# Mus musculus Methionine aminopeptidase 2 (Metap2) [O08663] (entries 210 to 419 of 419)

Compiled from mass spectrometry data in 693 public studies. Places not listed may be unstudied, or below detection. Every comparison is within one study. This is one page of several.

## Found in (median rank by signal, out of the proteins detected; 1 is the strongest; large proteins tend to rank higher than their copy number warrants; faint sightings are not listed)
flexor digitorum brevis muscle | #930 of 1700 (1 study)
γδT17 cells | #1800 of 6100 (1 study)
small cell lung cancer cells | #1700 of 5700 (1 study)
tenocytes | #1800 of 6200 (1 study)
intestinal crypts | #1500 of 4100 (1 study)
sublingual gland | #1400 of 3900 (1 study)
spleen B cells | #1800 of 5900 (2 studies, 1700 to 1900)
naive CD4+ T cells | #1400 of 3800 (3 studies, 1300 to 2400)
activated T cells | #1100 of 2300 (1 study)
liver-recruited macrophages | #1600 of 4600 (1 study)
left atrium | #1700 of 5300 (2 studies, 1000 to 2400)
T-cell blasts | #1500 of 4100 (1 study)
forebrain excitatory neurons | #1600 of 4700 (1 study)
blood plasma | #960 of 1600 (2 studies, 430 to 1500)
forearm bone | #1900 of 6400 (1 study)
liver | #1700 of 5100 (74 studies, middle half 1400 to 2200)
alveolar type 2 cells | #1500 of 3700 (1 study)
muscle stem cells | #1800 of 5900 (2 studies, 940 to 2700)
mast cells | #1900 of 6600 (1 study)
skin | #1200 of 2600 (4 studies, 290 to 1500)
primary neurons | #2300 of 9200 (1 study)
activated CD4+ T cells | #1700 of 4600 (2 studies, 1300 to 2000)
left ventricle | #1700 of 4800 (5 studies, 970 to 2100)
peritoneal mast cells | #1700 of 4700 (1 study)
brown adipose tissue | #1700 of 5000 (8 studies, middle half 1500 to 2000)
lung neutrophils | #1600 of 4000 (2 studies, 1500 to 1600)
AML12 cells | #1600 of 4100 (3 studies, 1100 to 2600)
right ventricle | #1700 of 4800 (4 studies, 1100 to 2300)
cortex | #1800 of 5400 (2 studies, 1400 to 2200)
naive CD8+ T cells | #1700 of 4700 (2 studies, 1300 to 2200)
Y1 cells | #1500 of 3400 (1 study)
hippocampal CA pyramidal cell layer | #1500 of 3800 (1 study)
cultured microglia | #2100 of 7000 (1 study)
frontal cortex | #1900 of 5400 (2 studies, 1600 to 2200)
peritoneal macrophages | #2100 of 6800 (1 study)
cortical cultures (Mus musculus with Human alphaherpesvirus 1) | #1700 of 4100 (1 study)
brain | #1900 of 5600 (35 studies, middle half 1700 to 2600)
lung adenocarcinoma cells | #1900 of 5500 (1 study)
cortical neurons | #2000 of 5800 (6 studies, 610 to 2900)
femur | #2100 of 6200 (1 study)
kidney glomerulus | #2400 of 8800 (1 study)
cultured hippocampal neurons | #1700 of 4400 (1 study)
cortical cultures | #1700 of 4200 (1 study)
Hoxb8-FL cells | #1300 of 2600 (1 study)
pluripotent stem cells | #2200 of 7000 (1 study)
prostate | #1500 of 3100 (2 studies, 1300 to 1600)
mammary tumor cells | #1400 of 2800 (2 studies, 1100 to 1700)
cerebral cortex | #2000 of 5600 (12 studies, middle half 1800 to 2400)
right atrium | #2000 of 5500 (2 studies, 1200 to 2800)
calvaria | #1800 of 4600 (1 study)
iKras PDAC cells | #1900 of 5100 (1 study)
kidney (Mus musculus with Mouse kidney parvovirus) | #1200 of 2100 (1 study)
adipose tissue | #2200 of 6500 (1 study)
cecum | #1800 of 4200 (1 study)
primary hepatocytes | #1900 of 4900 (2 studies, 1500 to 2400)
nucleus accumbens | #2100 of 5400 (1 study)
C2C12 myotubes | #1700 of 3700 (4 studies, 1400 to 2200)
hippocampal neurons | #2400 of 7300 (2 studies, 2100 to 2700)
tail tendon | #1400 of 2300 (1 study)
splenic CD4+ T cells | #1200 of 1700 (1 study)
circle of Willis | #1800 of 4000 (1 study)
kidney medullary cells | #1900 of 4200 (1 study)
kidney abscess (Mus musculus with Staphylococcus aureus) | #1300 of 2100 (1 study)
urine | #1300 of 2000 (1 study)
striatum | #2200 of 5700 (7 studies, 1400 to 2800)
lymph node T cells | #2500 of 7000 (1 study)
gonadal adipose tissue | #2400 of 6400 (1 study)
primary myoblasts | #2200 of 5000 (2 studies, 1600 to 2700)
hippocampus | #2100 of 4800 (30 studies, middle half 1700 to 2600)
sperm | #2100 of 4600 (2 studies, 1800 to 2300)
large intestine | #2600 of 7300 (1 study)
aorta | #2000 of 4400 (3 studies, 1800 to 2200)
small intestine epithelium | #2000 of 4200 (2 studies, 1600 to 2500)
brain endothelial cells | #2000 of 4300 (5 studies, 1400 to 2300)
subcutaneous white adipose tissue | #2500 of 6100 (3 studies, 940 to 2800)
macrophages | #2300 of 5500 (2 studies, 2100 to 2500)
sciatic nerve | #2400 of 5500 (6 studies, 680 to 3400)
cerebrospinal fluid | #1700 of 2800 (1 study)
Hoxb8-derived neutrophils | #2100 of 3900 (1 study)
splenic red pulp macrophages | #2700 of 6400 (1 study)
heart infarct border zone | #1800 of 2900 (1 study)
back skin | #2100 of 3600 (1 study)
dentate gyrus | #2400 of 4700 (1 study)
prefrontal cortex | #2700 of 5600 (4 studies, 1600 to 3300)
tendon | #2200 of 3600 (1 study)
reprogrammed hepatocytes | #2200 of 3800 (1 study)
lymph node fibroblastic reticular cells | #1900 of 2800 (1 study)
granulosa cells | #2100 of 3200 (1 study)
cortico-hippocampal neurons | #2300 of 3800 (1 study)
blood myeloid cells | #3000 of 6000 (1 study)

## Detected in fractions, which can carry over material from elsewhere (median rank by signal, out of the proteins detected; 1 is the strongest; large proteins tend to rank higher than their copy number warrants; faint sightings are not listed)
blood plasma, extracellular vesicles | #130 of 1500 (1 study)
kidney, nuclear extract | #650 of 7200 (1 study)
brain endothelial cells, culture medium | #420 of 2000 (1 study)
striatum, synaptic membranes | #540 of 3000 (1 study)
J774 macrophages, light membranes | #560 of 3100 (1 study)
liver, nuclear extract | #890 of 6500 (1 study)
bone marrow, cytoplasm | #1000 of 7300 (1 study)
heart left ventricle, soluble fraction | #770 of 3800 (1 study)
embryonic fibroblasts, chromatin gradient fraction 4 | #540 of 1900 (1 study)
lung, nuclear extract | #1100 of 7400 (1 study)
cerebellum, synaptic membranes | #780 of 3000 (1 study)
liver, cytoplasm | #1200 of 6600 (1 study)
retina photoreceptor segments, photoreceptor segments | #860 of 3000 (1 study)
gastrocnemius muscle, soluble fraction | #1100 of 4300 (1 study)
C2C12 cells, cytoplasm | #1400 of 6900 (1 study)
brain microvessels, microvascular fragments | #1700 of 9100 (1 study)
pancreas, soluble fraction | #1100 of 4000 (1 study)
embryonic stem cells, nucleus | #1500 of 6700 (1 study)
heart, membranes | #1300 of 4900 (1 study)
mesothelial cells, cytosol | #1200 of 4200 (1 study)
cerebral cortex, cytosol | #1900 of 8200 (1 study)
hippocampus, cytosol | #1900 of 7800 (1 study)
gonadal white adipocytes, culture medium | #1900 of 6900 (1 study)

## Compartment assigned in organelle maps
cytosol | RAW264.7 cells

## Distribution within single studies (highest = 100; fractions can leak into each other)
blastocyst 100, morula 84, 8-cell embryo 27, 4-cell embryo 20, down to metaphase II oocytes 10
thymus 100, spleen 20, lung 4, kidney 2
blastocyst 100, morula 86, 8-cell embryo 56, late 2-cell embryo 37, down to late 1-cell embryo 28
microglia 100, cultured microglia 65, BV-2 cells 43
bone marrow 100, spleen 64, skeletal muscle 48, stomach 43, down to liver 28
paw skin 100, dorsal root ganglion 77, dorsal spinal cord 35, sciatic nerve 31
fractions of neural stem cells: nucleus 100, cytosol 68, whole 37
fractions of 4T1 cells: 2800 g pellet 100, large extracellular vesicles 65, blebbisomes 60, small extracellular vesicles 35, down to motile vesicles 28

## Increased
8-cell embryo vs 4-cell embryo — mouse oocytes and preimplantation embryos — 1.6× (n=3)
LPS + IL-4 stimulation vs naive — primary B cells from mouse lymph nodes, activated in culture — 2.2× (n=3)
activated vs naive — primary B cells from mouse lymph nodes — 2.3× (n=3)
LPS and IL-4 (24 h) vs naive — CD19+ B cells sorted from lymph nodes of adult C57BL/6 mice — 1.6× (n=3)
anti-CD40 (40 h) vs naive — B cells purified from lymph nodes of adult C57BL/6 mice — 1.7× (n=3)
anti-CD40 + IL-4 (40 h) vs naive — B cells purified from lymph nodes of adult C57BL/6 mice — 2.4× (n=3)
anti-IgM (40 h) vs naive — B cells purified from lymph nodes of adult C57BL/6 mice — 2.2× (n=3)
anti-IgM + anti-CD40 (40 h) vs naive — B cells purified from lymph nodes of adult C57BL/6 mice — 2.1× (n=3); this study has 2 more such comparisons
blastocyst vs full-grown oocyte — blastocysts from C57BL/6J female x PWK/PhJ male mice, cultured in vitro from 8-cell embryos vs full-grown oocytes of C57BL/6J female mice — 2.3× (n=2)
24 h starvation vs untreated — cultured Kras-driven mouse cancer cells (PMXS vector control line) — 1.4× (n=3)
CD3/CD28 activation for 24 h vs non-stimulated, empty vector — primary CD4+ T cells from mice transduced with an empty vector — 2.8× (n=4)
CD3/CD28 activation for 48 h vs non-stimulated, empty vector — primary CD4+ T cells from mice transduced with an empty vector — 3.1× (n=4)
NAE1 knockout vs wild type — activated CD8+ T cells from mice — 3.5× (n=4)
MLN4924 vs untreated wild type — activated CD8+ T cells from mice — 4.2× (n=4)
CD3/CD28 stimulation for 48 h vs not stimulated, Foxk1 knockout — CD8+ T cells from wild-type mice — 1.6× (n=4)
neonatal vs normal-hearing adult — cochleae of male BALB/c mice vs cochleae of adult male BALB/c mice — 1.9× (n=3)
Citrobacter rodentium infection (14 days) vs uninfected, in epithelial Dhps-deleted mice — isolated colonic epithelial cells of mice — 1.6× (n=3)
wild-type C. rodentium-attached cells (6 dpi) vs uninfected — EpCAM+ colonic epithelial cells sorted from distal colon of C57BL/6 mice — 1.4× (n=3)
C. rodentium-attached vs non-attached cells, wild-type infection at 6 dpi — EpCAM+ colonic epithelial cells sorted from distal colon of C57BL/6 mice — 1.4× (n=3)
Beng50 vs untreated, wild-type cells — cultured mouse cells with wild-type ZNG1 — 2.1× (n=4)
24 h of epiblast-like cell induction vs untreated — mouse embryonic stem cells (E14TG2a) differentiated towards epiblast-like cells — 1.7× (n=4)
48 h of epiblast-like cell induction vs untreated — mouse embryonic stem cells (E14TG2a) differentiated towards epiblast-like cells — 1.7× (n=4)
serum/LIF steady state vs 2iL ground state — mouse E14Tg2a embryonic stem cells — 2× (n=3)
epiblast-like stem cells (72 h) vs 2iL ground state — mouse E14Tg2a embryonic stem cells — 2.2× (n=3)
2iL to serum/LIF for 1 day vs 2iL — mouse E14Tg2a embryonic stem cells — 1.9× (n=3)
4 weeks high-fat diet then 4 weeks chow vs 8 weeks regular chow — epididymal visceral white adipose tissue of mice — 2.7× (n=5)
48 h vs 0 h — mouse embryonic stem cell-derived gastruloids — 2.2× (n=3)
LPS (6 h) vs untreated — immortalized mouse macrophages (wild type) — 1.6× (n=3)
Slc33a1 knockout with empty vector vs Slc33a1 cDNA add-back — Slc33a1 knockout KPK mouse lung cancer cells — 1.4× (n=3)
hepatocyte Tsc1 knockout with RagA GTP vs wild type — livers of adult female mice after 24 h fasting — 1.4× (n=4)
bleomycin vs saline, in Vcan heterozygous mice — lung tissue of mice — 1.9× (n=3)
morula vs 8-cell embryo — mouse oocytes and pre-implantation embryos, zona pellucida removed — 3× (n=2)
cycloheximide vs control — mouse NIH/3T3 fibroblasts — 2.2× (n=4)
skin incision vs sham — skin of mice — 1.6× (n=3)
activated (CD11a-positive) vs control (CD11a-negative) CD4+ T cells, in wild-type mice — flow-sorted splenic CD4+ T cells from Plasmodium chabaudi-infected mice at day 6 of infection — 2.2× (n=3)
activated (CD11a-positive) vs control (CD11a-negative) CD4+ T cells, in P2rx7 knockout mice — flow-sorted splenic CD4+ T cells from Plasmodium chabaudi-infected mice at day 6 of infection — 2.9× (n=3)
corneal abrasion (18 h) vs basal, in Pax6+/+ mice — tears of adult female mice — 1.6× (n=5)

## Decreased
MYCi361 vs untreated, both activated — primary B cells from mouse lymph nodes — 1.5× (n=3)
TLR9 ligand added vs none, in wild-type B cells stimulated with anti-IgM and anti-CD40 — splenic CD23+ B cells from mice, purified and stimulated in vitro — 3.5× (n=4)
TLR9 ligand added vs none, in Rock1 knockout B cells stimulated with anti-IgM and anti-CD40 — splenic CD23+ B cells from mice, purified and stimulated in vitro — 2.8× (n=4)
quizartinib (24 h) vs untreated — mouse Ba/F3 cells expressing FLT3-ITD with the insertion in the juxtamembrane domain — 2× (n=4)
quizartinib (24 h) vs untreated — mouse Ba/F3 cells expressing FLT3-ITD with the insertion in the tyrosine kinase domain — 1.9× (n=4)
mTOR inhibitor (5 days) vs normal E4.5 — single pre-implantation mouse embryos — 1.5× (n=4)
4 weeks vs 1 week of age — brain of C57BL/6J mice — 1.6× (n=9)
Cct8 knockout vs wild type, activated 24 h — naive CD4 T cells sorted from lymph nodes of mice — 6.1× (n=3)
Cct8 knockout vs wild type, resting — naive CD4 T cells sorted from lymph nodes of mice — 3.9× (n=3)
DSS colitis day 80 vs healthy — decellularized extracellular matrix of colon from mice — 1.7× (n=5)
Usp30 knockout vs wild type, IL-2 maintained — in vitro activated cytotoxic T lymphocytes from mouse, maintained in IL-2 — 1.6× (n=4)
Usp30 knockout vs wild type, both restimulated with anti-CD3 for 4.5 h — in vitro activated cytotoxic T lymphocytes from mouse, maintained in IL-2 — 1.5× (n=4)
Usp30 knockout vs wild type, both restimulated with anti-CD3 for 4.5 h plus cycloheximide — in vitro activated cytotoxic T lymphocytes from mouse, maintained in IL-2 — 1.7× (n=4)
CYLD-deficient vs wild-type, day 3 of reprogramming — mouse embryonic fibroblasts and early iPSC colonies during reprogramming with Yamanaka factors — 1.7× (n=3)
CYLD-deficient vs wild-type, day 4 of reprogramming — mouse embryonic fibroblasts and early iPSC colonies during reprogramming with Yamanaka factors — 2.2× (n=3)
day 3 vs day 0 of reprogramming, CYLD-deficient — mouse embryonic fibroblasts and early iPSC colonies during reprogramming with Yamanaka factors — 1.6× (n=3)
Clpp knockout vs control, both with non-targeting siRNA — immortalized mouse embryonic fibroblasts — 1.7× (n=3)
Clpp knockout plus Lonp1 knockdown vs control — immortalized mouse embryonic fibroblasts — 2.2× (n=3)
2i + LIF medium vs serum + LIF medium — chromatin purified by SPACE from 46C mouse embryonic stem cells — 2.1× (n=2)
COX10 knockout vs wild type — gastrocnemius muscle of adult male mice — 1.9× (n=3)
96 h vs 0 h — mouse embryonic stem cell-derived gastruloids — 1.6× (n=3)
120 h vs 0 h — mouse embryonic stem cell-derived gastruloids — 1.9× (n=3)
6-AN/Cys@ZIF-8 (24 h) vs untreated — mouse Hepa1-6 hepatoma cells — 1.7× (n=4)
day 4 neutrophils vs day 0 progenitors, control cells — neutrophils differentiated from mouse Hoxb8 cells for 4 days vs mouse Hoxb8 cell-derived progenitors, before differentiation — 1.8× (n=3)
Suox knockout vs wild type — liver of mice — 1.6× (n=5)
32 °C vs 37 °C, both in 350 mOsm/l medium — quiescent primary lung fibroblasts from mice, grown to confluence in culture — 1.4× (n=2)
p38a deletion (4-hydroxytamoxifen) vs ethanol vehicle — mouse mammary tumour cells with a conditional p38a (Mapk14) allele, SILAC-labelled cultures — 1.6× (n=7)
day 21 vs day 7 of osteogenic differentiation — matrix vesicles isolated from extracellular matrix of MC3T3-E1 mouse osteoblast cultures — 2.1× (n=3)
tetrathiomolybdate (48 h) vs untreated — mouse EO771.ML1 mammary tumour cells — 1.6×
Erk1 R84H vs wild-type Erk1, day 3 — NIH3T3 mouse fibroblast stable clones expressing human Erk1 — 1.7× (n=3)
old vs young — back skin of mice — 1.4× (n=4)
4 weeks vs 1 week of age — spleen of C57BL/6J mice — 1.9× (n=10)
8 weeks vs 4 weeks of age — spleen of C57BL/6J mice — 1.6× (n=10)

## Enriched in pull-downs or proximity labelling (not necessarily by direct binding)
PSD95 turboID vs no turboID — streptavidin pull-downs of biotinylated proteins from mouse cortical neurons — quantified only in PSD95 turboID (n=2)
Camk2a-TurboID neuron pull-down vs no-TurboID control pull-down — streptavidin pull-downs from cortex of adult mice — quantified only in neuron TurboID (n=3)
Anxa1-Cre APEX2 pull-down vs Cre-negative control, Lrrk2 G2019S vehicle — streptavidin pull-downs of APEX2-biotinylated proteins from the striatum of adult mice with Anxa1-Cre-targeted dopamine axons — 13× (n=3)

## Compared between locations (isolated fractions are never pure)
MoVes vs large EVs — extracellular vesicles from mouse 4T1 breast cancer cells — 2.6× lower (n=3)
brain capillary fraction vs whole brain lysate — Mus musculus — 2.1× lower (n=4)
cerebellum vs hippocampus, males — Mus musculus synaptic membranes — 5.4× higher (n=4)
cTECs vs mTECs — Mus musculus — 1.4× higher (n=3)
dorsal spinal cord vs dorsal root ganglia — Mus musculus — 2.2× lower (n=6)
kidney vs brain — Mus musculus — 1.6× higher (n=2)
kidney vs liver, ZT4 — Mus musculus nuclear extract — 1.5× higher (n=3)
liver vs brain — Mus musculus — 1.3× higher (n=2)
pericentric heterochromatin vs whole nuclei, liver — Mus musculus liver — quantified only in liver nuclei (n=3)
lung vs liver, ZT7 — Mus musculus nuclear extract — 1.6× lower (n=3)
nucleus vs whole cell input — mouse neural stem cells — 2.5× higher (n=4)
outer nuclear layer vs photoreceptor segments, in control mice — Mus musculus — 1.6× lower (n=6)
epithelial cell-enriched fraction vs whole jejunum tissue — Mus musculus — 2.2× lower (n=9)
TIS vs parental cell lysate — Mus musculus T-cell blasts — 1.6× higher (n=3)
thymus vs spleen — Mus musculus — 4.3× higher (n=3)